## Danio rerio rap1aa – RAP1A, member of RAS oncogene family a [ENSDARP00000050670]

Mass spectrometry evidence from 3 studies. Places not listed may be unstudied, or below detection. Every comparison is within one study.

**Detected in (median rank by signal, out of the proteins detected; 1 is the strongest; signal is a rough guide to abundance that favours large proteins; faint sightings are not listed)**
* eye | rank 1700 of 2700 (1 study)
* atrium | rank 3100 of 5300 (1 study)
* ventricle | rank 3400 of 5000 (1 study)

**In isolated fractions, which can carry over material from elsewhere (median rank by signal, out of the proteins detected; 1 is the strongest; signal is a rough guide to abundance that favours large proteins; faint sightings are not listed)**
* brain, myelin | rank 110 of 480 (1 study)